Title: PA14_29470, Methyltransf_11 domain-containing protein in Pseudomonas aeruginosa

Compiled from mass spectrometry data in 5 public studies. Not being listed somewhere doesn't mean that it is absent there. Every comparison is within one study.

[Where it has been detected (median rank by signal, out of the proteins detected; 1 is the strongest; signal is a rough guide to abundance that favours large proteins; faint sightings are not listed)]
* cultured cells [rank 1600 of 2700 (4 studies, 880 to 2000)]

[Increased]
* 10 µM calprotectin vs untreated [Pseudomonas aeruginosa PA14 cells grown in metal-replete chemically defined medium]: 3.9-fold (n=5)

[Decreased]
* nutrient-replete growth vs 48 h nitrogen starvation [Pseudomonas aeruginosa UCBPP-PA14 cells in MOPS minimal medium]: 2.8-fold (n=4)